## Homo sapiens YBX3 Y-box-binding protein 3 [P16989] (entries 1 to 243 of 972)

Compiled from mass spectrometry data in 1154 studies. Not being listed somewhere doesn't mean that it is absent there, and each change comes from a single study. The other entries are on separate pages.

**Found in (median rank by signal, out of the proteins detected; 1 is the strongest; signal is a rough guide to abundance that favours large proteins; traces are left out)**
- A375R cells | #140 of 5600 (1 study)
- A549-ACE2 cells (Homo sapiens with Severe acute respiratory syndrome-related coronavirus) | #160 of 5700 (1 study)
- NT2-D1 cells | #170 of 4800 (1 study)
- OV231 cells | #220 of 7200 (1 study)
- H1299 cells | #230 of 7300 (3 studies, 170 to 1300)
- cultured cancer cells | #270 of 8300 (1 study)
- colon cancer cells | #240 of 6100 (1 study)
- HD-MB03 cells | #210 of 4300 (2 studies, 70 to 350)
- MFM223 and MDA-MB-231 cells | #280 of 6900 (1 study)
- OV81.2 cells | #290 of 7200 (1 study)
- cholangiocytes | #300 of 7500 (1 study)
- MCF7-TR cells | #120 of 1300 (1 study)
- HEK293A cells | #240 of 4400 (1 study)
- T-REx-293 cells | #310 of 7100 (2 studies, 220 to 400)
- RCC4 cells | #300 of 6300 (1 study)
- iPSC-derived midbrain progenitor cells | #320 of 6700 (1 study)
- HBEC3-KT cells | #280 of 4600 (1 study)
- Huh7 xenograft tumor (Homo sapiens with Mus musculus) | #280 of 4400 (1 study)
- OVCAR-3 cells | #370 of 7300 (3 studies, 310 to 1100)
- meibomian gland carcinoma cells | #260 of 3800 (1 study)
- ERα-CALUX cells | #300 of 4700 (1 study)
- HGEK-16 gingival keratinocytes | #250 of 3100 (1 study)
- AGS cells | #320 of 5300 (3 studies, 210 to 890)
- lymphoma cell lines | #430 of 9100 (1 study)
- Expi293F cells | #270 of 3400 (1 study)
- SQ20B cells | #260 of 3200 (1 study)
- DKFZ-BT40 cells | #350 of 5600 (1 study)
- QH cells | #290 of 3500 (1 study)
- OPM-2 cells | #450 of 8100 (1 study)
- MEL202 R625G-DEG cells | #440 of 7900 (1 study)
- NT2 cells | #390 of 6100 (2 studies, 150 to 620)
- HGEK-16 gingival keratinocytes (Homo sapiens with Aggregatibacter aphrophilus with Aggregatibacter actinomycetemcomitans) | #300 of 3300 (1 study)
- HEL cells | #380 of 5500 (1 study)
- pancreatic cancer cells | #420 of 6300 (3 studies, 280 to 2700)
- OE33 cells | #360 of 4600 (2 studies, 250 to 480)
- HEK293 Flp-In cells | #490 of 8400 (1 study)
- trophectoderm stem cells | #300 of 3000 (1 study)
- inner foreskin | #140 of 580 (1 study)
- JSQ-3 cells | #320 of 3300 (1 study)
- LP-1 cells | #510 of 8100 (1 study)
- bronchial epithelial cells (Homo sapiens with Severe acute respiratory syndrome coronavirus 2) | #420 of 5400 (1 study)
- skeletal muscle interstitial fluid | #110 of 380 (1 study)
- mobilized peripheral blood CD34+ cells | #530 of 8300 (1 study)
- outer foreskin | #140 of 600 (1 study)
- HGEK-16 gingival keratinocytes (Homo sapiens with Aggregatibacter actinomycetemcomitans) | #340 of 3300 (1 study)
- H4 neuroglioma cells | #350 of 3500 (1 study)
- bronchial epithelial cells (Homo sapiens with Severe acute respiratory syndrome-related coronavirus) | #440 of 5400 (1 study)
- soleus muscle | #410 of 4700 (2 studies, 330 to 490)
- HGEK-16 gingival keratinocytes (Homo sapiens with Aggregatibacter aphrophilus) | #340 of 3300 (1 study)
- buccal epithelial cells | #130 of 440 (1 study)
- LS1034 cells | #540 of 7900 (1 study)
- EA.hy926 cells | #560 of 7900 (2 studies, 380 to 740)
- umbilical vein endothelial cells | #470 of 5400 (5 studies, 330 to 660)
- DKFZ-BT66 cells | #490 of 5700 (1 study)
- H441 cells | #570 of 7600 (3 studies, 300 to 1100)
- leukemic stem/progenitor cells | #580 of 7800 (1 study)
- cultured adipocytes | #510 of 6000 (1 study)
- TIG-3 cells | #540 of 6700 (1 study)
- PEO1 cells | #530 of 6300 (1 study)
- intrahepatic cholangiocarcinoma cell lines | #340 of 2700 (1 study)
- epidermis of skin equivalent | #410 of 3700 (1 study)
- head and neck squamous cell carcinoma tumor | #660 of 9200 (1 study)
- H1688 cells | #320 of 2200 (1 study)
- liver sinusoidal endothelial cells | #580 of 6800 (1 study)
- imBMEP-A cells | #420 of 3500 (1 study)
- stratum corneum | #430 of 3500 (1 study)
- induced neurons | #640 of 7600 (3 studies, 52 to 4200)
- PSN1 cells | #700 of 8900 (1 study)
- A431/CCKBR cells | #440 of 3500 (1 study)
- Flp-In 293 cells | #660 of 7700 (1 study)
- HMC3 cells | #680 of 8200 (1 study)
- H1944 cells | #390 of 2700 (1 study)
- hematopoietic stem cells | #450 of 3500 (1 study)
- D283 Med cells | #740 of 9600 (1 study)
- EBC-1 cells | #540 of 5000 (2 studies, 280 to 790)
- HFF-1 cells (Homo sapiens with Monkeypox virus) | #420 of 3000 (1 study)
- pancreatic cancer cell lines | #460 of 3500 (1 study)
- urothelial tumor cells | #480 of 3700 (1 study)
- H1792 cells | #430 of 2900 (1 study)
- urothelial tumoroids | #500 of 3800 (1 study)
- lentoid bodies | #760 of 8700 (1 study)
- H460 cells | #570 of 4800 (2 studies, 390 to 760)
- kidney endothelial cells | #770 of 8500 (1 study)
- brain endothelial cells | #770 of 8500 (1 study)
- endothelial colony forming cells | #770 of 8300 (1 study)
- OCI cells | #460 of 2900 (1 study)
- HCC1937 cells | #550 of 4100 (1 study)
- esophagus | #600 of 4600 (4 studies, 340 to 2100)
- pluripotent stem cells | #660 of 5600 (1 study)
- 22Rv1 cells | #630 of 5100 (8 studies, middle half 400 to 1600)
- muscle-tendon tissue | #480 of 3000 (1 study)
- HEK293 cells | #650 of 5400 (49 studies, middle half 370 to 1100)
- BLM cells | #790 of 7700 (1 study)
- fibroblasts (Homo sapiens with human cytomegalovirus) | #730 of 6600 (1 study)
- SK-MEL-239 cells | #620 of 4700 (1 study)
- liver endothelial cells | #830 of 8400 (1 study)
- lung endothelial cells | #840 of 8500 (1 study)
- AC16 cells | #730 of 6500 (2 studies, 660 to 800)
- HCT-15 cells | #700 of 5900 (2 studies, 220 to 1200)
- AMO-1 cells | #670 of 5300 (1 study)
- blood outgrowth endothelial cells | #850 of 8300 (1 study)
- dermal microvascular endothelial cells | #760 of 6700 (2 studies, 490 to 1000)
- H4 cells | #680 of 5100 (1 study)
- HaCaT cells (Homo sapiens with Human alphaherpesvirus 1) | #720 of 5800 (1 study)
- JHOC-5 cells | #800 of 6900 (2 studies, 580 to 1000)
- A549 cells | #760 of 6200 (29 studies, middle half 370 to 1400)
- lung microvascular endothelial cells | #660 of 4600 (1 study)
- cortical plate | #500 of 2600 (1 study)
- OCI-AML3 cells | #700 of 5100 (2 studies, 260 to 1100)
- U2OS cells | #690 of 5000 (19 studies, middle half 420 to 1100)
- esophageal epithelium | #500 of 2500 (1 study)
- cardiac endothelial cells | #920 of 8400 (1 study)
- EGI-1 cells | #760 of 5800 (1 study)
- LUHMES cells | #690 of 4700 (2 studies, 580 to 800)
- ventricular zone | #510 of 2600 (1 study)
- fibroblasts (Homo sapiens with Human betaherpesvirus 5) | #840 of 6900 (1 study)
- skin organoid epidermis | #850 of 7100 (1 study)
- MEG-01 cells | #880 of 7300 (2 studies, 810 to 950)
- SU.86.86 cells | #920 of 7900 (1 study)
- LPS141 cells | #940 of 8200 (1 study)
- A549-ACE2 cells | #790 of 5700 (3 studies, 160 to 1600)
- bronchial epithelial cells | #640 of 3700 (3 studies, 380 to 850)
- cortex-derived Silk-Ovarioids | #250 of 580 (1 study)
- HMy2.C1R cells | #930 of 7700 (1 study)
- SEM cells | #950 of 8100 (1 study)
- A549-ACE2 cells (Homo sapiens with Severe acute respiratory syndrome coronavirus 2) | #800 of 5700 (3 studies, 170 to 1700)
- SCC61 cells | #610 of 3300 (1 study)
- urothelial cells (Homo sapiens with BK polyomavirus) | #920 of 7500 (1 study)
- SCC-25 cells | #610 of 3300 (1 study)
- coronary artery endothelial cells | #670 of 3900 (4 studies, 530 to 1300)
- HEK293T cells | #750 of 4900 (47 studies, middle half 360 to 980)
- HT-29 cells | #900 of 7100 (6 studies, 720 to 4000)
- urothelial cells | #930 of 7500 (1 study)
- type 1 skeletal muscle fibers | #470 of 1900 (1 study)
- bile duct | #740 of 4600 (1 study)
- brain microvascular endothelial cells | #770 of 4900 (5 studies, 310 to 1100)
- SW480 cells | #900 of 6700 (8 studies, middle half 770 to 1500)
- HUVEC | #860 of 6000 (7 studies, 300 to 1300)
- U-87 MG cells | #950 of 7400 (3 studies, 870 to 1200)
- trophoblast stem cells | #730 of 4400 (1 study)
- epidermal keratinocytes | #610 of 2900 (3 studies, 370 to 2000)
- hepatic stellate cells | #900 of 6400 (1 study)
- SIG-M5 cells | #860 of 5800 (1 study)
- T24 cells | #620 of 3000 (3 studies, 62 to 1300)
- iPS cells | #650 of 3400 (5 studies, 420 to 1000)
- SU-DIPGXIII cells | #580 of 2600 (1 study)
- oral squamous cell carcinoma tissue | #470 of 1700 (1 study)
- HCT116 cells | #790 of 4900 (33 studies, middle half 490 to 1400)
- SUIT-2.028 cells | #470 of 1700 (1 study)
- UT-7 cells | #880 of 5900 (1 study)
- skeletal muscle | #530 of 2100 (17 studies, middle half 440 to 600)
- medulla-derived Silk-Ovarioids | #280 of 580 (1 study)
- NCI-H23 cells | #850 of 5400 (2 studies, 290 to 1400)
- melanoma tumor | #600 of 2700 (1 study)
- induced pluripotent stem cells | #990 of 7300 (17 studies, middle half 660 to 1600)
- endothelial cells | #760 of 4300 (1 study)
- GSC456 glioblastoma stem cells | #980 of 7000 (1 study)
- exocrine pancreas | #890 of 5800 (2 studies, 520 to 1300)
- NCI-H2030 cells | #940 of 6500 (2 studies, 810 to 1100)
- PLB-985 cells | #900 of 5900 (1 study)
- MCF10A cells | #690 of 3400 (11 studies, middle half 400 to 820)
- trophectoderm-like cells | #1100 of 8600 (1 study)
- SUM159PT cells | #880 of 5500 (5 studies, 210 to 2100)
- CuFi-5 cells | #720 of 3700 (1 study)
- prostate tumor xenograft | #460 of 1500 (1 study)
- HUVEC-CS cells | #930 of 5900 (1 study)
- embryonic stem cells | #1000 of 7200 (5 studies, 590 to 2900)
- BT40 cells | #830 of 4600 (1 study)
- SK-MEL-147 cells | #1100 of 8000 (1 study)
- dermal lymphatic endothelial cells | #840 of 4600 (1 study)
- bone marrow stromal cells | #650 of 2800 (2 studies, 590 to 720)
- skeletal muscle fibers | #570 of 2200 (7 studies, 250 to 930)
- HFF-1 cells | #840 of 4700 (4 studies, 440 to 2500)
- UM-UC-3 cells | #790 of 4100 (2 studies, 640 to 950)
- A2780 cells | #960 of 6100 (4 studies, 540 to 1600)
- SCC13 cells | #820 of 4400 (1 study)
- granulosa cells | #780 of 4000 (4 studies, 400 to 880)
- BeWo b30 cells | #790 of 4000 (1 study)
- gingiva | #470 of 1400 (1 study)
- ML-2 cells | #950 of 5800 (1 study)
- bone marrow stromal stem cells | #760 of 3700 (1 study)
- HSC-6 cells | #710 of 3200 (1 study)
- MOLM-13 cells | #960 of 5800 (3 studies, 820 to 2000)
- 451Lu cells | #800 of 4000 (1 study)
- Ewing sarcoma xenograft tumors (Homo sapiens with Mus musculus) | #950 of 5600 (1 study)
- OVCAR-8 cells | #990 of 6000 (3 studies, 820 to 1100)
- N/TERT keratinocytes | #880 of 4700 (1 study)
- CCRF-CEM cells | #780 of 3600 (1 study)
- myoblasts (Homo sapiens with Zika virus) | #740 of 3300 (1 study)
- vagina (microbial community with Homo sapiens) | #300 of 520 (1 study)
- hCMEC/D3 cells | #970 of 5500 (2 studies, 680 to 1300)
- HAP1 cells | #1100 of 7000 (10 studies, middle half 840 to 1400)
- oral squamous cell carcinoma | #880 of 4600 (1 study)
- reticulocytes | #450 of 1200 (1 study)
- iPSC-derived cardiomyocyte differentiation culture | #870 of 4400 (1 study)
- neuroblastoma cells | #370 of 800 (1 study)
- skin | #770 of 3400 (10 studies, middle half 630 to 1200)
- A549 cells (Homo sapiens with Severe acute respiratory syndrome coronavirus 2) | #850 of 4100 (4 studies, 720 to 1800)
- hESC-derived organoids | #1200 of 7200 (1 study)
- HFFF2 cells (Homo sapiens with Human betaherpesvirus 5) | #1100 of 6800 (1 study)
- chorionic villus | #360 of 680 (1 study)
- Huh7 cells | #1200 of 7200 (11 studies, middle half 700 to 1700)
- LS174T cells | #950 of 4700 (2 studies, 900 to 1000)
- skin fibroblasts | #880 of 4100 (9 studies, middle half 720 to 1500)
- ME-1 cells | #1100 of 5800 (1 study)
- OCI-AML5 cells | #1100 of 5900 (1 study)
- articular chondrocytes | #1200 of 7200 (1 study)
- MD55A3 cells | #1200 of 7700 (1 study)
- ACH-3P cells | #720 of 2600 (1 study)
- urinary bladder | #960 of 4600 (1 study)
- MIA PaCa-2 cells | #1000 of 5100 (11 studies, middle half 940 to 1400)
- MDA-MB-415 cells | #900 of 4000 (1 study)
- HEL92.1.7 cells | #1100 of 5800 (1 study)
- A1847 cells | #950 of 4400 (1 study)
- cultured breast cell line | #1200 of 6900 (1 study)
- bone marrow mesenchymal stromal cells | #1000 of 4800 (2 studies, 780 to 1200)
- pancreatic β-like cell spheroids | #700 of 2400 (1 study)
- MDA-MB-436 cells | #580 of 1600 (1 study)
- SW620 cells | #1200 of 6500 (5 studies, 870 to 3200)
- VCaP cells | #1200 of 6300 (2 studies, 350 to 2000)
- HT-1080 cells | #1000 of 5000 (5 studies, 520 to 2600)
- RT-112 cells | #740 of 2600 (2 studies, 200 to 1300)
- dental pulp stem cells | #960 of 4400 (1 study)
- 2102Ep cells | #830 of 3200 (1 study)
- renal proximal tubular epithelial cells | #1300 of 7500 (1 study)
- Jurkat cells | #970 of 4400 (17 studies, middle half 770 to 1400)
- type 2 skeletal muscle fibers | #640 of 1900 (1 study)
- Ramos cells | #1100 of 5500 (4 studies, 640 to 1900)
- A375 cells | #1100 of 5500 (15 studies, middle half 620 to 1400)
- HaCaT cells | #850 of 3200 (8 studies, middle half 680 to 930)
- lung tumor | #1100 of 5700 (4 studies, 900 to 1800)
- HPDE cells | #750 of 2500 (1 study)
- patient-derived tumoroids | #1200 of 6600 (1 study)
- SW1463 cells | #1400 of 8600 (1 study)
- A431 cells | #1200 of 6200 (4 studies, 840 to 2200)
- limbal epithelial stem cells | #960 of 4100 (1 study)
- HMEC-1 cells | #870 of 3300 (1 study)
- EOL-1 cells | #1200 of 5900 (1 study)
- fibroblasts (Homo sapiens with Murine respirovirus) | #1300 of 7300 (1 study)
- olfactory neuroepithelial cells | #820 of 2900 (1 study)
- renal proximal tubular epithelial cells (Homo sapiens with BK polyomavirus) | #1300 of 7500 (1 study)
- epidermis | #660 of 1900 (3 studies, 230 to 880)
- synovial fibroblasts | #970 of 4100 (2 studies, 400 to 1500)